Arabidopsis thaliana CALS12, Callose synthase 12

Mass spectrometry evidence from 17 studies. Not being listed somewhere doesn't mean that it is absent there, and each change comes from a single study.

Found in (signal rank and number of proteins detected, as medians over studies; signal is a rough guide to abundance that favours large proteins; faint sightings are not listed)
seed [no. 920 of 7800 (1 study)]
root [no. 1900 of 6600 (5 studies, 560 to 2700)]
shoot [no. 1900 of 6000 (3 studies, 880 to 3400)]
leaf epidermis [no. 1900 of 3700 (1 study)]
leaf [no. 2100 of 3800 (2 studies, 1900 to 2200)]
leaf epidermis (Arabidopsis thaliana with Fusarium graminearum) [no. 2000 of 3600 (1 study)]
whole plant [no. 3100 of 4600 (3 studies, 630 to 4400)]

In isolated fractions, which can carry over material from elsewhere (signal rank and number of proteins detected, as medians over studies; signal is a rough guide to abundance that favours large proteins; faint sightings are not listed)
root, plasma membrane [no. 630 of 4800 (1 study)]
inflorescence, nuclei-enriched extract [no. 620 of 3200 (1 study)]
seed, polysomes [no. 1300 of 5300 (1 study)]

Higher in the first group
8 h high light vs normal light, in deg1 mutant [leaves of 5-week-old Arabidopsis thaliana Col-0 plants]: 1.9-fold (n=4)

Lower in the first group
carbon starvation vs control with carbon, in atg5 knockout [Arabidopsis thaliana plants]: 2-fold (n=4)
carbon starvation vs control with carbon, in atg7 knockout [Arabidopsis thaliana plants]: quantified only in atg7 control (n=4)

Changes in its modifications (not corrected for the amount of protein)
S1056 phosphorylation (Q9ZT82): phosphite vs phosphate-starved [Arabidopsis thaliana suspension cell cultures]: 5-fold higher (n=3)